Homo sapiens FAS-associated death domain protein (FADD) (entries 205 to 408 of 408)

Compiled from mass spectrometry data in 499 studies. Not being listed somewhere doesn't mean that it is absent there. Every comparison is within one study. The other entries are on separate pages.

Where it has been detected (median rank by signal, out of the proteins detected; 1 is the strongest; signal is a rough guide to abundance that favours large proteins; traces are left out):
  MDA-MB-468 cells [#3400 of 6200 (4 studies, 2000 to 4100)]
  OCI-AML3 cells [#2900 of 4300 (3 studies, 2000 to 3600)]
  blood outgrowth endothelial cells [#4000 of 8300 (1 study)]
  SNU-C5 cells [#3900 of 8000 (1 study)]
  ES-2 cells [#3100 of 4800 (1 study)]
  SKM-1 cells [#3400 of 6000 (1 study)]
  iPSC-derived myoblasts [#3300 of 5700 (1 study)]
  HCT116 cells [#3600 of 6700 (11 studies, middle half 3000 to 4600)]
  mammary xenograft tumor (Homo sapiens with Mus musculus) [#4000 of 8100 (1 study)]
  SUM159PT cells [#3300 of 5500 (3 studies, 2500 to 4500)]
  bronchial epithelial cells (Homo sapiens with Severe acute respiratory syndrome coronavirus 2) [#3300 of 5400 (1 study)]
  SK-BR-3 cells [#3300 of 5700 (2 studies, 2800 to 3900)]
  Ewing sarcoma xenograft tumors (Homo sapiens with Mus musculus) [#3300 of 5600 (1 study)]
  HT-1080 cells [#3600 of 6600 (4 studies, 1700 to 5200)]
  choroid plexus organoids [#3500 of 6300 (1 study)]
  aortic endothelial cells [#4200 of 8600 (1 study)]
  HepG2 cells [#4100 of 8200 (4 studies, 3200 to 5000)]
  prostate cancer cells [#4400 of 9600 (1 study)]
  RPMI 8226 cells [#3100 of 4900 (1 study)]
  iPSC-derived cardiomyocytes [#3600 of 6400 (4 studies, 2500 to 5100)]
  SK-N-BE(2) cells (Homo sapiens with Human alphaherpesvirus 3) [#3400 of 5600 (1 study)]
  KMS-34 cells [#3100 of 4700 (1 study)]
  PLB-985 cells [#3500 of 5900 (1 study)]
  T cells [#3300 of 5100 (1 study)]
  BJ-5ta cells [#3700 of 6400 (1 study)]
  LP-1 cells [#4100 of 8100 (1 study)]
  U1 cells (Homo sapiens with Human immunodeficiency virus 1) [#3700 of 6400 (1 study)]
  UT-7 cells [#3500 of 5900 (1 study)]
  Huh7 cells [#4200 of 8200 (5 studies, 1300 to 5400)]
  TIG-3 cells [#3800 of 6700 (1 study)]
  urothelial cells (Homo sapiens with BK polyomavirus) [#4000 of 7500 (1 study)]
  bronchial epithelial cells [#3400 of 5500 (1 study)]
  SIG-M5 cells [#3600 of 5800 (1 study)]
  PL-21 cells [#3500 of 5700 (1 study)]
  U937 cells [#3600 of 5800 (3 studies, 2700 to 3600)]
  differentiated neural progenitor cells [#3600 of 5900 (1 study)]
  bronchial epithelial cells (Homo sapiens with Severe acute respiratory syndrome-related coronavirus) [#3400 of 5400 (1 study)]
  SKOV3-IP1 cells [#3700 of 6300 (1 study)]
  gastric cancer cell lines [#4100 of 7500 (1 study)]
  SaOS-2 cells [#3900 of 7000 (1 study)]
  synovial fibroblasts [#3700 of 6000 (1 study)]
  SH-SY5Y cells [#4400 of 8700 (7 studies, 4100 to 5800)]
  iPSC-derived macrophages [#4600 of 9100 (1 study)]
  urothelial cells [#4100 of 7500 (1 study)]
  cortical organoids [#3300 of 4900 (1 study)]
  MDA-MB-231-LM2 cells [#3600 of 5600 (1 study)]
  OV81.2 cells [#4100 of 7200 (1 study)]
  A549-ACE2 cells (Homo sapiens with Severe acute respiratory syndrome-related coronavirus) [#3700 of 5700 (1 study)]
  esophagus [#3800 of 6000 (1 study)]
  CD34+ hematopoietic stem/progenitor cells [#4100 of 7000 (1 study)]
  SU.86.86 cells [#4300 of 7900 (1 study)]
  HFFF-TERT fibroblasts (Homo sapiens with human cytomegalovirus) [#4100 of 7300 (1 study)]
  HMy2.C1R cells [#4300 of 7700 (1 study)]
  HFF-1 cells (Homo sapiens with Human betaherpesvirus 5) [#3500 of 5100 (1 study)]
  KYSE-270 cells [#4400 of 8300 (1 study)]
  breast tumor [#4000 of 6700 (1 study)]
  TT cells [#4400 of 8100 (1 study)]
  patient-derived tumoroids [#4000 of 6600 (1 study)]
  bone marrow mesenchymal stromal cells [#3700 of 5800 (1 study)]
  exocrine pancreas [#4000 of 6700 (1 study)]
  U-87 MG cells [#4200 of 7400 (3 studies, 1900 to 5300)]
  Ishikawa cells [#4100 of 6800 (1 study)]
  MV4-11 cells [#4000 of 6700 (4 studies, 2900 to 5200)]
  HFF-1 cells [#3600 of 5400 (3 studies, 2700 to 4900)]
  KM12L4a cells [#3700 of 5600 (1 study)]
  fibroblasts [#4200 of 7000 (4 studies, 2000 to 4800)]
  MCF7 and T47D cells [#4300 of 7400 (1 study)]
  peripheral blood AML blasts [#3700 of 5500 (1 study)]
  COR-L24 cells [#4600 of 8500 (1 study)]
  LS180 cells [#5200 of 11000 (1 study)]
  BE(2)-C cells [#3700 of 5400 (2 studies, 2200 to 5200)]
  HEK293 Flp-In cells [#4600 of 8400 (1 study)]
  prostate cancer organoids [#4200 of 7100 (1 study)]
  THP-1 cells [#4000 of 6100 (5 studies, 2700 to 4200)]
  pericytes (Homo sapiens with Severe acute respiratory syndrome coronavirus 2) [#4100 of 6500 (1 study)]
  OVCAR-8 cells [#4100 of 6600 (1 study)]
  HEL92.1.7 cells [#3900 of 5800 (1 study)]
  liver [#4300 of 7000 (3 studies, 3600 to 4800)]
  DKFZ-BT66 cells [#3900 of 5700 (1 study)]
  PSN1 cells [#4800 of 8900 (1 study)]
  GAMG cells [#4400 of 7400 (1 study)]
  SK-MEL-28 cells [#5400 of 11000 (1 study)]
  monocyte-derived macrophages [#3900 of 5800 (3 studies, 2600 to 4500)]
  embryonic stem cells [#4400 of 7200 (5 studies, 2500 to 6300)]
  WM239A cells [#4400 of 7200 (1 study)]
  pericytes (Homo sapiens with Human immunodeficiency virus 1 with Severe acute respiratory syndrome coronavirus 2) [#4200 of 6500 (1 study)]
  luminal progenitor cells [#4000 of 5800 (1 study)]
  cultured cancer cells [#4800 of 8300 (1 study)]
  glioblastoma cells [#4400 of 7200 (1 study)]
  HaCaT cells (Homo sapiens with Human alphaherpesvirus 1) [#4000 of 5800 (1 study)]
  BT-549 cells [#4400 of 7000 (3 studies, 2700 to 4500)]
  RS4;11 cells [#4000 of 5800 (1 study)]
  renal proximal tubular epithelial cells (Homo sapiens with BK polyomavirus) [#4600 of 7500 (1 study)]
  HFFF2 cells [#4300 of 6700 (1 study)]
  LM2 cells [#4500 of 7100 (1 study)]
  HFFF2 cells (Homo sapiens with Human betaherpesvirus 5) [#4400 of 6800 (1 study)]
  pancreatic tumor [#4800 of 8200 (2 studies, 4400 to 5300)]
  EA.hy926 cells [#4800 of 7900 (2 studies, 4000 to 5600)]
  liver sinusoidal endothelial cells [#4500 of 6800 (1 study)]
  fibroblasts (Homo sapiens with human cytomegalovirus) [#4400 of 6600 (1 study)]
  Flp-In T-REx 293 cells [#5000 of 8300 (1 study)]
  1BR3-hTERT cells [#4700 of 7400 (1 study)]
  SW1463 cells [#5100 of 8600 (1 study)]
  renal proximal tubular epithelial cells [#4800 of 7500 (1 study)]
  placenta barrier model [#4600 of 7000 (1 study)]
  induced neurons [#5200 of 8700 (2 studies, 4200 to 6200)]
  MEL202 R625G-DEG cells [#4900 of 7900 (1 study)]
  synovial membrane [#4600 of 7000 (1 study)]
  NALM-6 cells [#5000 of 8100 (1 study)]
  cholangiocytes [#4800 of 7500 (1 study)]
  Merkel cell carcinoma xenograft tumor (Homo sapiens with Mus musculus) [#5800 of 11000 (1 study)]
  TEX cells [#4600 of 6800 (1 study)]
  Hep3B2.1-7 cells [#4600 of 6600 (1 study)]
  GP2d cells [#4600 of 6700 (1 study)]
  Ewing sarcoma cells [#4800 of 7300 (1 study)]
  pancreatic islets [#4700 of 6900 (1 study)]
  MIA PaCa-2 cells [#5300 of 8600 (1 study)]
  Flp-In 293 cells [#5000 of 7700 (1 study)]
  foreskin fibroblasts [#5400 of 8800 (1 study)]
  fibroblasts (Homo sapiens with Murine respirovirus) [#4900 of 7300 (1 study)]
  endothelial colony forming cells [#5200 of 8300 (1 study)]
  RC-K8 cells [#5100 of 7800 (1 study)]
  HFFF-TERT fibroblasts [#4800 of 7000 (1 study)]
  HFFF-TERT fibroblasts (Homo sapiens with Human betaherpesvirus 5) [#5100 of 7800 (1 study)]
  cultured breast cell line [#4800 of 6900 (1 study)]
  T-REx-293 cells [#4900 of 7100 (2 studies, 3600 to 6200)]
  embryoid bodies [#5000 of 7200 (1 study)]
  medulloblastoma [#5000 of 7200 (1 study)]
  OCI-Ly1 cells [#5500 of 7900 (1 study)]

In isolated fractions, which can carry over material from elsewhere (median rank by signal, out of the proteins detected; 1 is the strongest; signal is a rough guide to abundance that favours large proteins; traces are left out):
  MDA-MB-231 cells, cytosol [#790 of 4200 (1 study)]
  IMR-90 cells, insoluble fraction [#2100 of 7300 (1 study)]

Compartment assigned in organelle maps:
  cytosol [U2OS cells, HEK293 cells, SGBS adipocytes, SGBS preadipocytes, A549 cells]

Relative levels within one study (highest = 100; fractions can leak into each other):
  KG-1a cells 100, NB4 cells 80, ML-2 cells 76, HL-60 cells 71, down to RS4;11 cells 24
  SK-MEL-3 cells 100, G-361 cells 92, A375 cells 83, SH-4 cells 49, down to RPMI-7951 cells 44
  SNU-387 cells 100, Hep3B cells 62, PH5CH hepatocytes 51, SNU-182 cells 30, down to HepG2 cells 11
  A431 cells 100, SK-MEL-2 cells 62, NCI-H1975 cells 49, LPS141 cells 41, down to NCI-H2030 cells 15
  SNU-387 cells 100, Hep3B cells 64, PH5CH-LTm cells 53, PH5CH cells 52, down to HepG2 cells 11

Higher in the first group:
  NS1 G184R vs NS1 G184 virus (dsRNA-binding mutant, F103/M106 background) [human A549 cells]: 2x (n=6)
  CHIR99021 plus IFN-gamma vs untreated [concentrated conditioned medium of human bone marrow-derived multipotent stromal cells cultured in serum-free medium]: 2.5x (n=4)
  triple-negative breast tumor vs matched adjacent non-tumor tissue [surgically resected breast tissue from patients with triple-negative breast cancer]: 2.7x (n=9)
  influenza A virus infection vs mock [human cultured cells]: 1.8x (n=3)
  USP18 knockout vs wild type, both treated with IFN [human HAP1 cells]: 1.8x (n=3)
  IFNα2a vs untreated, in USP18 knockout [human HAP1 cells]: 2.4x (n=3)
  HNF4A DNA-binding domain deletion vs wild type, at day 9 [hepatic progenitor cells (day 9 of differentiation) derived from human embryonic stem cells]: 1.6x (n=4)
  HNF4A DNA-binding domain deletion vs wild type, at day 16 [immature hepatocytes (day 16 of differentiation) derived from human embryonic stem cells]: 1.6x (n=4)
  FGF2 (24 h) vs control [human MCF-7 breast cancer cells]: 2.4x (n=3)
  FGF4 (24 h) vs control [human MCF-7 breast cancer cells]: 1.8x (n=3)
  formalin-fixed paraffin-embedded vs fresh frozen preservation [WHO grade I meningioma tumour tissue from patients]: 1.6x (n=8)
  day 8 vs day 0 of neuronal induction, 3D culture [human ReNcell neural stem cells differentiated into neurons]: 1.4x (n=2)
  reconditioning with whole blood vs decellularized [tissue-engineered human veins]: 1.8x (n=15)

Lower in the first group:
  6 Gy irradiation (48 h) vs untreated, in PBRM1 knockout cells [human 1BR3-hTERT immortalized fibroblasts]: 1.5x (n=2)
  dBET6-resistant vs parental [human A1847 ovarian cancer cells]: 3.9x (n=4)
  thalidomide-degrader-resistant vs parental [human A1847 ovarian cancer cells]: 2.6x (n=4)
  PR8 wild-type influenza A virus infection vs mock [human A549 cells]: 1.9x (n=6)
  PR8 virus with NS1 F103/M106 infection vs mock [human A549 cells]: 2.1x (n=6)
  doxycycline-induced EWSR1-FLI1 knockdown vs untreated [human CHLA-10 Ewing sarcoma cells with doxycycline-inducible EWSR1-FLI1 shRNA]: 1.6x (n=3)
  doxycycline-induced EWSR1-ERG knockdown vs untreated [human CHLA-25 Ewing sarcoma cells with doxycycline-inducible EWSR1-ERG shRNA]: 1.5x (n=3)
  cortical organoids (IDMA medium) vs undifferentiated iPSCs [10-week cortical organoids differentiated from human induced pluripotent stem cells vs human induced pluripotent stem cells (UCLiOO017-A-1 line)]: quantified only in iPSC (n=3)
  embryoid body differentiation vs undifferentiated stem cells [embryoid bodies differentiated from human H9 embryonic stem cells vs human H9 embryonic stem cells]: 1.3x (n=3)
  PNPLA3-I148M vs wild-type PNPLA3 [human Hep3B hepatoma cells with endogenous PNPLA3 (HiBiT-tagged)]: 1.4x (n=8)
  induced hepatocytes vs iPSCs, both control [induced hepatocytes differentiated from human iPSCs in culture vs human induced pluripotent stem cells]: 1.5x (n=5)
  Ngn2-induced neurons (18 days) vs hiPSCs [human hiPSC-derived Ngn2-induced neurons vs human hiPSCs]: 5.4x (n=2)
  day 1 vs day 0 of neuronal differentiation [H9 human embryonic stem cells differentiating into induced neurons by NGN2 induction]: 1.4x (n=2)
  day 2 vs day 0 of neuronal differentiation [H9 human embryonic stem cells differentiating into induced neurons by NGN2 induction]: 1.8x (n=2)
  day 4 vs day 0 of neuronal differentiation [H9 human embryonic stem cells differentiating into induced neurons by NGN2 induction]: 2.2x (n=2)
  day 6 vs day 0 of neuronal differentiation [H9 human embryonic stem cells differentiating into induced neurons by NGN2 induction]: 2.2x (n=2); this study has 3 more such comparisons
  aneurysm tissue without thrombus vs control aorta [infrarenal abdominal aorta tissue from human adults]: quantified only in Control aorta (n=5)
  day 3 of neuronal differentiation vs undifferentiated iPSCs [human KOLF2.1J iPSCs differentiated into neurons in culture]: 1.6x (n=5)
  day 7 of neuronal differentiation vs undifferentiated iPSCs [human KOLF2.1J iPSCs differentiated into neurons in culture]: 2.1x (n=5)
  day 10 of neuronal differentiation vs undifferentiated iPSCs [human KOLF2.1J iPSCs differentiated into neurons in culture]: 2.8x (n=5)
  day 14 of neuronal differentiation vs undifferentiated iPSCs [human KOLF2.1J iPSCs differentiated into neurons in culture]: 2.2x (n=5)
  day 28 of neuronal differentiation vs undifferentiated iPSCs [human KOLF2.1J iPSCs differentiated into neurons in culture]: quantified only in day 0 (n=5)
  day 9 of differentiation vs day 0 iPSCs [human Ff-I01 iPSCs differentiated into hepatocyte-like cells in 2D culture]: 1.9x (n=3)
  day 11 of differentiation vs day 0 iPSCs [human Ff-I01 iPSCs differentiated into hepatocyte-like cells in 2D culture]: 2.9x (n=3)
  day 13 of differentiation vs day 0 iPSCs [human Ff-I01 iPSCs differentiated into hepatocyte-like cells in 2D culture]: 3.4x (n=3)
  day 17 of differentiation vs day 0 iPSCs [human Ff-I01 iPSCs differentiated into hepatocyte-like cells in 2D culture]: 4.8x (n=2)
  day 21 of differentiation vs day 0 iPSCs [human Ff-I01 iPSCs differentiated into hepatocyte-like cells in 2D culture]: 2.5x (n=3)
  25% cell-free amniotic fluid vs none, both with TGFb [human LX2 hepatic stellate cells]: 1.5x (n=3)
  TGF-β1 (10 days) vs untreated [human MCF10A cells]: 1.6x (n=2)
  co-culture with neural progenitor cells vs spheroids alone [human MCF-7 breast cancer cells FACS-sorted from 3D spheroids]: 2.1x (n=4)
  tamoxifen-resistant (TAMR) vs parental, both serum-starved and unstimulated [human MCF7 breast cancer cells]: 1.5x (n=3)
  JPH203 vs untreated [human MIA PaCa-2 pancreatic cancer cells]: 1.4x (n=3)
  day 10 vs day 1 of differentiation, without IGF1 [primary human myotubes differentiated in culture from skeletal muscle myoblasts in serum-free medium]: 1.7x (n=4)
  day 10 vs day 1 of differentiation, with IGF1 [primary human myotubes differentiated in culture from skeletal muscle myoblasts in serum-free medium]: 1.5x (n=4)
  500 nM brequinar (7 days) vs DMSO [human PaTu-8902 pancreatic cancer cells]: 1.5x (n=3)
  long-term zinc treatment vs untreated [human PC-3 prostate cancer cells]: 1.9x (n=3)
  compound T (48 h) vs DMSO [human PC3 cells]: 1.6x (n=3)
  retinoic acid (7 days) vs vehicle [human SH-SY5Y neuroblastoma cells]: quantified only in vehicle 7 d (n=3)
  500 nM decitabine vs untreated [human SKOV3-IP1 ovarian cancer cells]: 2.6x (n=3)
  MVA infection (12 h) vs mock-infected (12 h) [PMA-differentiated human THP-1 macrophages]: 1.4x (n=2)
  MVA infection with cytosine arabinoside (12 h) vs mock-infected (12 h) [PMA-differentiated human THP-1 macrophages]: 1.4x (n=2)
  1 µM L41 (72 h) vs untreated [human U251 glioblastoma cells]: 2.9x (n=3)

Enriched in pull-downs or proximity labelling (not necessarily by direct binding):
  EV RNA-tagged pull-down vs control, 3 h co-incubation [RNA-binding protein pull-downs from human Jurkat T cells co-incubated with EVs from RBE cells]: quantified only in EV RNA 3 h (n=3)
  EV RNA-tagged pull-down vs control, 5 h co-incubation [RNA-binding protein pull-downs from human Jurkat T cells co-incubated with EVs from RBE cells]: quantified only in EV RNA 5 h (n=3)

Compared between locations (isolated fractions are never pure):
  nucleus vs cytosol, resting cells [Homo sapiens CD4+ T cells]: 2.7x lower (n=3)
  membrane/organelle fraction vs cytosol, resting cells [Homo sapiens CD4+ T cells]: 3.6x lower (n=3)
  HepG2 cells vs PH5CH hepatocytes [Homo sapiens]: 4.7x lower (n=3)
  HLE cells vs PH5CH hepatocytes [Homo sapiens]: 2x lower (n=3)
  nucleus vs cytosol [human neural stem cells]: 1.8x lower (n=4)
  PC3 vs 22RV1 cells, both vehicle controls in full medium [Homo sapiens]: 2.2x higher (n=2)

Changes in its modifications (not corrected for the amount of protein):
  S194 phosphorylation (Q13158): CRP-XL (10 µg/ml, 5 min) vs resting [washed blood platelets from healthy adult volunteers]: 1.5x higher (n=5)
  S194 phosphorylation (Q13158): DYRK1B-SFB overexpression (doxycycline, 36 h) vs DYRK1B control line [human RPE1 epithelial cells]: 1.4x lower (n=2)
  S194 phosphorylation (Q13158): DYRK1A(WT)-SFB overexpression vs parental [human RPE-1 retinal pigment epithelial cells]: 1.6x higher (n=4)
  S194 phosphorylation (Q13158): kinase-dead DYRK1A(K188R)-SFB vs wild-type DYRK1A-SFB overexpression [human RPE-1 retinal pigment epithelial cells]: 2.1x lower (n=4)